IGHM – Ig mu chain C region in Sus scrofa

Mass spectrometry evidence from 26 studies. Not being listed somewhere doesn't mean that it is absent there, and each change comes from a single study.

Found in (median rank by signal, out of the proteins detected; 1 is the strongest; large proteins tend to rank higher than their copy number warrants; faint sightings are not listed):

• blood plasma | no. 5 of 1000 (1 study)
• blood serum | no. 10 of 320 (1 study)
• lung | no. 18 of 920 (1 study)
• feces (microbial community with Sus scrofa domesticus) | no. 10 of 160 (1 study)
• cerebrospinal fluid | no. 29 of 740 (1 study)
• vocal fold | no. 43 of 1600 (1 study)
• small intestine submucosa | no. 42 of 1300 (1 study)
• lung | no. 100 of 6100 (1 study)
• pituitary gland | no. 230 of 6400 (1 study)
• liver | no. 160 of 1900 (1 study)
• fermented sausage (Sus scrofa with Lactococcus lactis) | no. 210 of 1900 (1 study)
• artery | no. 290 of 2100 (1 study)
• heart | no. 280 of 1400 (1 study)
• skeletal muscle | no. 700 of 3000 (1 study)
• heart | no. 660 of 2400 (1 study)
• pancreas | no. 1300 of 6500 (2 studies, 840 to 1800)
• skeletal muscle | no. 540 of 780 (1 study)
• longissimus dorsi muscle | no. 3000 of 5100 (1 study)

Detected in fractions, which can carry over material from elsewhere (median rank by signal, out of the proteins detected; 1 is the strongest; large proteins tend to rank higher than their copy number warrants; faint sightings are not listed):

• blood serum, depleted of abundant proteins | no. 8 of 390 (1 study)
• blood plasma, depleted of abundant proteins | no. 12 of 620 (2 studies, 10 to 15)
• oviductal fluid, extracellular vesicles | no. 11 of 180 (1 study)
• gastric parietal cells, tubulovesicles | no. 100 of 2400 (1 study)
• artery, decellularized extracellular matrix | no. 160 of 2400 (1 study)
• gastric parietal cells, stimulation-associated vesicles | no. 200 of 2400 (1 study)
• kidney, cytosol | no. 440 of 1600 (1 study)
• seminal plasma, extracellular vesicles | no. 490 of 1800 (1 study)
• liver, microsomes | no. 520 of 1800 (1 study)

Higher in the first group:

• longissimus dorsi muscle of large-body Lijiang pigs | 6 months vs 0 months old, large-body Lijiang pigs | 13x (n=3)
• longissimus dorsi muscle of small-body Lijiang pigs | 6 months vs 0 months old, small-body Lijiang pigs | 4x (n=3)
• saliva of weaned male Large White piglets | meningitis caused by Streptococcus suis vs healthy | 1.5x (n=10)
• skeletal muscle (tibialis cranialis) of 3.5-month-old pigs | Duchenne muscular dystrophy model (DMD exon 52 deletion) vs wild type | 2.1x (n=3)

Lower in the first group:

• albumin-depleted blood plasma of male Göttingen minipigs | 10 days after 2.1 Gy total body irradiation vs before irradiation | 1.8x (n=16)
• albumin-depleted blood plasma of female Göttingen minipigs | 10 days after 2.1 Gy total body irradiation vs before irradiation | 1.8x (n=11)